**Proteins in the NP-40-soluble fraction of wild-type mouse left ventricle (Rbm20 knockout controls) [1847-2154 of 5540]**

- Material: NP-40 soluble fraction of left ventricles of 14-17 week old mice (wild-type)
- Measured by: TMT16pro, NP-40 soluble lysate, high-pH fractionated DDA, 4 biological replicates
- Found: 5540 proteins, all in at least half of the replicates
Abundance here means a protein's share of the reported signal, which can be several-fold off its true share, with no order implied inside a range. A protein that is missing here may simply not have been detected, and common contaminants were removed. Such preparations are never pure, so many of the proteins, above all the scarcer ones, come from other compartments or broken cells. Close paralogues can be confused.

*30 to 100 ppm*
gene_name,protein_id,protein
0610012G03Rik,A0A0J9YTR2,RIKEN cDNA 0610012G03 gene
Aamp,J3QN89,Angio-associated migratory protein
Abcc1,O35379,Multidrug resistance-associated protein 1
Abhd10,Q6PE15,"Palmitoyl-protein thioesterase ABHD10, mitochondrial"
Abr,Q5SSL4,Active breakpoint cluster region-related protein
Abraxas2,Q3TCJ1,BRISC complex subunit Abraxas 2
Acot8,P58137,Acyl-coenzyme A thioesterase 8
Acta2,P62737,"Actin, aortic smooth muscle"
Afap1l1,Q8BZI0,Actin filament-associated protein 1-like 1
Afg2a,Q3UMC0,ATPase family gene 2 protein homolog A
Agfg1,Q8K2K6,Arf-GAP domain and FG repeat-containing protein 1
Ago3,Q8CJF9,Protein argonaute-3
Ahsa2,Q8N9S3,Activator of 90 kDa heat shock protein ATPase homolog 2
Ahsg,P29699,Alpha-2-HS-glycoprotein
Aimp2,Q8R010,Aminoacyl tRNA synthase complex-interacting multifunctional protein 2
Akr7a2,Q8CG76,Aflatoxin B1 aldehyde reductase member 2
Akt1,P31750,RAC-alpha serine/threonine-protein kinase
Ambp,Q07456,Protein AMBP
Amotl1,Q9D4H4,Angiomotin-like protein 1
Ank1,Q02357,Ankyrin-1
Ankfy1,Q810B6,Rabankyrin-5
Anks1a,P59672,Ankyrin repeat and SAM domain-containing protein 1A
Arhgap10,Q6Y5D8,Rho GTPase-activating protein 10
Arih2,Q9Z1K6,E3 ubiquitin-protein ligase ARIH2
Arpin,Q9D0A3,Arpin
Asah1,Q9WV54,Acid ceramidase
Asl,Q91YI0,Argininosuccinate lyase
Aspn,Q99MQ4,Asporin
Ate1,Q9Z2A5,Arginyl-tRNA--protein transferase 1
Atg16l1,Q8C0J2,Autophagy-related protein 16-1
Atp5mk,Q78IK2,"ATP synthase F(0) complex subunit k, mitochondrial"
Atp6v1d,P57746,V-type proton ATPase subunit D
Atp6v1e1,P50518,V-type proton ATPase subunit E 1
Bag6,Q9Z1R2,Large proline-rich protein BAG6
Bgn,P28653,Biglycan
Blvrb,Q923D2,Flavin reductase (NADPH)
C1ra,Q8CG16,Complement C1r-A subcomponent
C9,P06683,Complement component C9
Cacnb2,Q8CC27,Voltage-dependent L-type calcium channel subunit beta-2
Cad,B2RQC6,Multifunctional protein CAD
Calm1,P0DP26,Calmodulin-1
Caskin2,Q8VHK1,Caskin-2
Ccdc186,Q8C9S4,Coiled-coil domain-containing protein 186
Ccdc9,Q8VC31,Coiled-coil domain-containing protein 9
Cd2ap,Q9JLQ0,CD2-associated protein
Cd5l,Q9QWK4,CD5 antigen-like
Cdk5rap3,Q99LM2,CDK5 regulatory subunit-associated protein 3
Cfd,P03953,Complement factor D
Cisd1,Q91WS0,CDGSH iron-sulfur domain-containing protein 1
Clip4,Q8CI96,CAP-Gly domain-containing linker protein 4
Clu,Q06890,Clusterin
Cmpk2,Q3U5Q7,"UMP-CMP kinase 2, mitochondrial"
Cops4,O88544,COP9 signalosome complex subunit 4
Coq7,P97478,"NADPH-dependent 3-demethoxyubiquinone 3-hydroxylase, mitochondrial"
Cpped1,Q8BFS6,Serine/threonine-protein phosphatase CPPED1
Cpt1a,P97742,"Carnitine O-palmitoyltransferase 1, liver isoform"
Cstf3,Q99LI7,Cleavage stimulation factor subunit 3
Ctnna3,Q65CL1,Catenin alpha-3
Ctnnb1,Q02248,Catenin beta-1
Ctnnbl1,Q9CWL8,Beta-catenin-like protein 1
Ctsz,Q9WUU7,Cathepsin Z
Cyb5r1,Q9DB73,NADH-cytochrome b5 reductase 1
Cyth1,Q9QX11,Cytohesin-1
Dctn3,Q9Z0Y1,Dynactin subunit 3
Dcun1d2,Q8BZJ7,DCN1-like protein 2
Ddi2,A2ADY9,Protein DDI1 homolog 2
Ddost,O54734,Dolichyl-diphosphooligosaccharide--protein glycosyltransferase 48 kDa subunit
Dhodh,O35435,"Dihydroorotate dehydrogenase (quinone), mitochondrial"
Diaph2,O70566,Protein diaphanous homolog 2
Dmac2l,Q9CRA7,"ATP synthase subunit s, mitochondrial"
Dmxl1,Q6PNC0,DmX-like protein 1
Dnajb1,Q9QYJ3,DnaJ homolog subfamily B member 1
Dnajb5,O89114,DnaJ homolog subfamily B member 5
Dnajc11,Q5U458,DnaJ homolog subfamily C member 11
Dnajc2,P54103,DnaJ homolog subfamily C member 2
Dock6,Q8VDR9,Dedicator of cytokinesis protein 6
Drg2,Q9QXB9,Developmentally-regulated GTP-binding protein 2
Dtx3l,Q3UIR3,E3 ubiquitin-protein ligase DTX3L
Ears2,Q9CXJ1,"Nondiscriminating glutamyl-tRNA synthetase EARS2, mitochondrial"
Ecsit,Q9QZH6,"Evolutionarily conserved signaling intermediate in Toll pathway, mitochondrial"
Efemp2,Q9WVJ9,EGF-containing fibulin-like extracellular matrix protein 2
Efr3a,Q8BG67,Protein EFR3 homolog A
Eif2b1,Q99LC8,Translation initiation factor eIF2B subunit alpha
Eif2b3,B1AUN2,"Eukaryotic translation initiation factor 2B, subunit 3"
Eif3j1,Q3UGC7,Eukaryotic translation initiation factor 3 subunit J-A
Elac2,Q80Y81,Zinc phosphodiesterase ELAC protein 2
Elmo1,Q8BPU7,Engulfment and cell motility protein 1
Enah,Q03173,Protein enabled homolog
Epb41,P48193,Protein 4.1
Eps8,Q08509,Epidermal growth factor receptor kinase substrate 8
Exoc1,Q8R3S6,Exocyst complex component 1
Exoc5,Q3TPX4,Exocyst complex component 5
F10,O88947,Coagulation factor X
Fadd,Q61160,FAS-associated death domain protein
Fam98a,Q3TJZ6,Protein FAM98A
Fdx1,P46656,"Adrenodoxin, mitochondrial"
Fhl3,Q9R059,Four and a half LIM domains protein 3
Fis1,Q9CQ92,Mitochondrial fission 1 protein
Flot2,Q60634,Flotillin-2
Fmnl1,Q9JL26,Formin-like protein 1
Fnbp1,Q80TY0,Formin-binding protein 1
Foxred1,Q3TQB2,FAD-dependent oxidoreductase domain-containing protein 1
Fsd2,Q8BZ52,Fibronectin type III and SPRY domain-containing protein 2
Fxyd1,Q9Z239,Phospholemman
Gbp3,Q61107,Guanylate-binding protein 3
Gclm,O09172,Glutamate--cysteine ligase regulatory subunit
Gemin5,Q8BX17,Gem-associated protein 5
Git2,Q9JLQ2,ARF GTPase-activating protein GIT2
Gja1,P23242,Gap junction alpha-1 protein
Gmppa,Q922H4,Mannose-1-phosphate guanylyltransferase regulatory subunit alpha
Gna11,P21278,Guanine nucleotide-binding protein subunit alpha-11
Gna12,P27600,Guanine nucleotide-binding protein subunit alpha-12
Gnb1,P62874,Guanine nucleotide-binding protein G(I)/G(S)/G(T) subunit beta-1
Gnl1,P36916,Guanine nucleotide-binding protein-like 1
Gopc,Q8BH60,Golgi-associated PDZ and coiled-coil motif-containing protein
Gphn,Q8BUV3,Gephyrin
H1-1,P43275,Histone H1.1
H2-Q10,P01898,"H-2 class I histocompatibility antigen, Q10 alpha chain"
H2ac4,C0HKE1,Histone H2A type 1-B
H3c1,P68433,Histone H3.1
H6pd,Q8CFX1,GDH/6PGL endoplasmic bifunctional protein
Hccs,P53702,Holocytochrome c-type synthase
Hdac1,O09106,Histone deacetylase 1
Hdgfl2,Q3UMU9,Hepatoma-derived growth factor-related protein 2
Herc4,Q6PAV2,Probable E3 ubiquitin-protein ligase HERC4
Hnrnpll,Q921F4,Heterogeneous nuclear ribonucleoprotein L-like
Htra2,Q9JIY5,"Serine protease HTRA2, mitochondrial"
Hycc1,Q6P9N1,Hyccin
Ighg2c,F6TQW2,Immunoglobulin heavy constant gamma 2C
Ighv1-81,A0A075B5Y4,Immunoglobulin heavy variable 1-81
Iigp1,Q9QZ85,Interferon-inducible GTPase 1
Ilkap,Q8R0F6,Integrin-linked kinase-associated serine/threonine phosphatase 2C
Inpp4a,Q9EPW0,Inositol polyphosphate-4-phosphatase type I A
Insr,P15208,Insulin receptor
IntS13,Q8QZV7,Integrator complex subunit 13
Ipo7,Q9EPL8,Importin-7
Isca1,Q9D924,"Iron-sulfur cluster assembly 1 homolog, mitochondrial"
Itgav,P43406,Integrin alpha-V
Jmy,Q9QXM1,Junction-mediating and -regulatory protein
Kcnj11,Q61743,ATP-sensitive inward rectifier potassium channel 11
Kctd12,Q6WVG3,BTB/POZ domain-containing protein KCTD12
Kctd12b,Q8C7J6,Potassium channel tetramerisation domain-containing 12b
Kif13b,A0A286YCV9,Kinesin family member 13B
Klc4,Q9DBS5,Kinesin light chain 4
Klhl40,Q9D783,Kelch-like protein 40
Lifr,P42703,Leukemia inhibitory factor receptor
Lmod3,E9QA62,Leiomodin-3
Luc7l2,Q7TNC4,Putative RNA-binding protein Luc7-like 2
Lztfl1,Q9JHQ5,Leucine zipper transcription factor-like protein 1
M6pr,P24668,Cation-dependent mannose-6-phosphate receptor
Map2k1,P31938,Dual specificity mitogen-activated protein kinase kinase 1
Mapk3,Q63844,Mitogen-activated protein kinase 3
Mapk8ip3,Q9ESN9,C-Jun-amino-terminal kinase-interacting protein 3
Mapre1,Q61166,Microtubule-associated protein RP/EB family member 1
Mark3,Q03141,MAP/microtubule affinity-regulating kinase 3
Mecp2,Q9Z2D6,Methyl-CpG-binding protein 2
Mocs3,A2BDX3,Adenylyltransferase and sulfurtransferase MOCS3
Mpc1,P63030,Mitochondrial pyruvate carrier 1
Mpst,Q99J99,3-mercaptopyruvate sulfurtransferase
Mrpl13,Q9D1P0,Large ribosomal subunit protein uL13m
Mrps28,Q9CY16,Small ribosomal subunit protein bS1m
Msrb2,Q78J03,"Methionine-R-sulfoxide reductase B2, mitochondrial"
Mta1,Q8K4B0,Metastasis-associated protein MTA1
Mtdh,Q80WJ7,Protein LYRIC
Myo1b,P46735,Unconventional myosin-Ib
Naa35,Q6PHQ8,"N-alpha-acetyltransferase 35, NatC auxiliary subunit"
Nagk,Q9QZ08,N-acetyl-D-glucosamine kinase
Nans,Q99J77,N-acetylneuraminate-9-phosphate synthase
Nap1l1,P28656,Nucleosome assembly protein 1-like 1
Nars2,Q8BGV0,Asparaginyl-tRNA synthetase
Ndufa7,Q9Z1P6,NADH dehydrogenase [ubiquinone] 1 alpha subcomplex subunit 7
Ndufaf7,Q9CWG8,"Protein arginine methyltransferase NDUFAF7, mitochondrial"
Ndufb11,O09111,"NADH dehydrogenase [ubiquinone] 1 beta subcomplex subunit 11, mitochondrial"
Ndufb6,Q3UIU2,NADH dehydrogenase [ubiquinone] 1 beta subcomplex subunit 6
Ndufs8,Q8K3J1,"NADH dehydrogenase [ubiquinone] iron-sulfur protein 8, mitochondrial"
Ngly1,Q9JI78,Peptide-N(4)-(N-acetyl-beta-glucosaminyl)asparagine amidase
Nisch,Q80TM9,Nischarin
Nit2,Q9JHW2,Omega-amidase NIT2
Nme3,Q9WV85,Nucleoside diphosphate kinase 3
Nolc1,E9Q5C9,Nucleolar and coiled-body phosphoprotein 1
Nsun2,Q1HFZ0,RNA cytosine C(5)-methyltransferase NSUN2
Ntn1,O09118,Netrin-1
Nudt3,Q9JI46,Diphosphoinositol polyphosphate phosphohydrolase 1
Nup214,Q80U93,Nuclear pore complex protein Nup214
Opa3,Q505D7,Optic atrophy 3 protein homolog
Optn,Q8K3K8,Optineurin
Otud4,B2RRE7,OTU domain-containing protein 4
Otulin,Q3UCV8,Ubiquitin thioesterase otulin
P01631,P01631,Ig kappa chain V-II region 26-10
Pald1,P70261,Paladin
Pam,P97467,Peptidyl-glycine alpha-amidating monooxygenase
Pcsk6,F6XJP7,Proprotein convertase subtilisin/kexin type 6
Pde1c,Q64338,"Dual specificity calcium/calmodulin-dependent 3',5'-cyclic nucleotide phosphodiesterase 1C"
Pdlim7,Q3TJD7,PDZ and LIM domain protein 7
Pebp1,P70296,Phosphatidylethanolamine-binding protein 1
Pepd,Q11136,Xaa-Pro dipeptidase
Pex6,Q99LC9,Peroxisomal ATPase PEX6
Pfkfb1,P70266,"6-phosphofructo-2-kinase/fructose-2,6-bisphosphatase 1"
Pggt1b,Q8BUY9,Geranylgeranyl transferase type-1 subunit beta
Phyh,O35386,"Phytanoyl-CoA dioxygenase, peroxisomal"
Pla2g4a,P47713,Cytosolic phospholipase A2
Plin5,Q8BVZ1,Perilipin-5
Pltp,P55065,Phospholipid transfer protein
Poglut1,Q8BYB9,Protein O-glucosyltransferase 1
Polrmt,Q8BKF1,"DNA-directed RNA polymerase, mitochondrial"
Ppa1,Q9D819,Inorganic pyrophosphatase
Ppcs,Q8VDG5,Phosphopantothenate--cysteine ligase
Ppfibp1,Q8C8U0,Liprin-beta-1
Ppm1g,Q61074,Protein phosphatase 1G
Ppp2r5e,Q61151,Serine/threonine-protein phosphatase 2A 56 kDa regulatory subunit epsilon isoform
Ppp3cc,P48455,Serine/threonine-protein phosphatase 2B catalytic subunit gamma isoform
Prdx6,O08709,Peroxiredoxin-6
Prmt5,Q8CIG8,Protein arginine N-methyltransferase 5
Prodh,Q9WU79,"Proline dehydrogenase 1, mitochondrial"
Prpf4,Q9DAW6,U4/U6 small nuclear ribonucleoprotein Prp4
Prpsap1,Q9D0M1,Phosphoribosyl pyrophosphate synthase-associated protein 1
Prrc1,Q3UPH1,Protein PRRC1
Prxl2a,Q9CYH2,Peroxiredoxin-like 2A
Psap,Q61207,Prosaposin
Psmb6,Q60692,Proteasome subunit beta type-6
Psme2,P97372,Proteasome activator complex subunit 2
Ptgds,O09114,Prostaglandin-H2 D-isomerase
Pus1,Q9WU56,Pseudouridylate synthase 1 homolog
Pxn,Q8VI36,Paxillin
Pym1,Q8CHP5,Partner of Y14 and mago
Rab11fip5,Q8R361,Rab11 family-interacting protein 5
Rab18,P35293,Ras-related protein Rab-18
Raf1,Q99N57,RAF proto-oncogene serine/threonine-protein kinase
Ralgapb,Q8BQZ4,Ral GTPase-activating protein subunit beta
Rangap1,P46061,Ran GTPase-activating protein 1
Rap1gap2,Q5SVL6,Rap1 GTPase-activating protein 2
Rap1gds1,E9Q912,Rap1 GTPase-GDP dissociation stimulator 1
Rasa3,Q60790,Ras GTPase-activating protein 3
Rbbp7,Q60973,Histone-binding protein RBBP7
Rcc1,Q8VE37,Regulator of chromosome condensation
Rhoa,Q9QUI0,Transforming protein RhoA
Rhog,P84096,Rho-related GTP-binding protein RhoG
Rnf40,Q3U319,E3 ubiquitin-protein ligase BRE1B
Rnmt,Q9D0L8,mRNA cap guanine-N(7) methyltransferase
Rpap3,Q9D706,RNA polymerase II-associated protein 3
Rps27,Q6ZWU9,Small ribosomal subunit protein eS27
Rps28,P62858,Small ribosomal subunit protein eS28
Rptor,Q8K4Q0,Regulatory-associated protein of mTOR
Rtn3,Q9ES97,Reticulon-3
Sae1,Q9R1T2,SUMO-activating enzyme subunit 1
Sec24b,Q80ZX0,"Sec24-related gene family, member B (S. cerevisiae)"
Sec24d,Q6NXL1,"Sec24-related gene family, member D (S. cerevisiae)"
Sec62,Q8BU14,Translocation protein SEC62
Septin8,Q8CHH9,Septin-8
Serpina10,Q8R121,Protein Z-dependent protease inhibitor
Serpinb1a,Q9D154,Leukocyte elastase inhibitor A
Serpinb9,O08797,Leukocyte elastase inhibitor
Serpind1,P49182,Heparin cofactor 2
Sf3a1,Q8K4Z5,Splicing factor 3A subunit 1
Sgcb,P82349,Beta-sarcoglycan
Sh3bgr,Q9WUZ7,SH3 domain-binding glutamic acid-rich protein
Sh3glb1,Q9JK48,Endophilin-B1
Sh3glb2,Q8R3V5,Endophilin-B2
Sipa1,P46062,Signal-induced proliferation-associated protein 1
Sirt2,Q8VDQ8,NAD-dependent protein deacetylase sirtuin-2
Slc20a2,Q80UP8,Sodium-dependent phosphate transporter 2
Slc30a9,Q5IRJ6,"Proton-coupled zinc antiporter SLC30A9, mitochondrial"
Smyd2,Q8R5A0,N-lysine methyltransferase SMYD2
Snupn,Q80W37,Snurportin-1
Snx4,Q91YJ2,Sorting nexin-4
Srprb,P47758,Signal recognition particle receptor subunit beta
Srsf2,Q62093,Serine/arginine-rich splicing factor 2
Srsf7,Q8BL97,Serine/arginine-rich splicing factor 7
Stat6,P52633,Signal transducer and transcription activator 6
Stradb,Q8K4T3,STE20-related kinase adapter protein beta
Strn4,P58404,Striatin-4
Stx12,Q9ER00,Syntaxin-12
Styxl2,Q148W8,Serine/threonine/tyrosine-interacting-like protein 2
Syk,P48025,Tyrosine-protein kinase SYK
Tbl2,Q9R099,Transducin beta-like protein 2
Tcea1,P10711,Transcription elongation factor A protein 1
Tha1,Q6XPS7,L-threonine aldolase
Timmdc1,Q8BUY5,"Complex I assembly factor TIMMDC1, mitochondrial"
Tma16,Q9CR02,Translation machinery-associated protein 16
Tma7,Q8K003,Translation machinery-associated protein 7
Tom1,O88746,Target of Myb1 membrane trafficking protein
Tomm34,Q9CYG7,Mitochondrial import receptor subunit TOM34
Top3b,Q9Z321,DNA topoisomerase 3-beta-1
Tpt1,P63028,Translationally-controlled tumor protein
Trim25,Q61510,E3 ubiquitin/ISG15 ligase TRIM25
Trim54,Q9ERP3,Tripartite motif-containing protein 54
Trim55,G3X8Y1,Tripartite motif-containing 55
Ttll12,Q3UDE2,Tubulin--tyrosine ligase-like protein 12
U2af2,P26369,Splicing factor U2AF 65 kDa subunit
Uap1,Q91YN5,UDP-N-acetylhexosamine pyrophosphorylase
Ubr1,O70481,E3 ubiquitin-protein ligase UBR1
Ubtf,P25976,Nucleolar transcription factor 1
Ucp3,P56501,Putative mitochondrial transporter UCP3
Usp16,Q99LG0,Ubiquitin carboxyl-terminal hydrolase 16
Usp19,Q3UJD6,Ubiquitin carboxyl-terminal hydrolase 19
Usp25,P57080,Ubiquitin carboxyl-terminal hydrolase 25
Vac14,Q80WQ2,Protein VAC14 homolog
Vapa,Q9WV55,Vesicle-associated membrane protein-associated protein A
Vat1,Q62465,Synaptic vesicle membrane protein VAT-1 homolog
Vcpip1,Q8CDG3,Deubiquitinating protein VCPIP1
Vps11,Q91W86,Vacuolar protein sorting-associated protein 11 homolog
Vps35l,Q8BWQ6,VPS35 endosomal protein-sorting factor-like
Vwf,Q8CIZ8,von Willebrand factor
Wdr11,Q8K1X1,WD repeat-containing protein 11
Ywhaq,P68254,14-3-3 protein theta
Zmpste24,Q80W54,CAAX prenyl protease 1 homolog
Znf22,Q9ERU3,Zinc finger protein 22
Znfx1,Q8R151,NFX1-type zinc finger-containing protein 1